**cytochrome b-c1 complex subunit 8 (XP_005661707.1), Sus scrofa**

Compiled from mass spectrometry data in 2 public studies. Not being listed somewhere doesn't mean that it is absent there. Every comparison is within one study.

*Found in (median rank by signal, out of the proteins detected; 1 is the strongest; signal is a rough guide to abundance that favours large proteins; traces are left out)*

• heart  rank 410 of 1300 (2 studies, 390 to 420)
• skeletal muscle  rank 700 of 1400 (1 study)
• skeletal muscle (thigh)  rank 880 of 1700 (1 study)
• skeletal muscle (upper arm)  rank 970 of 1600 (1 study)

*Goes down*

• DMD exon 52 deletion vs wild type, younger than 1 week, in skeletal muscle of domestic pigs: 2.6x (n=4)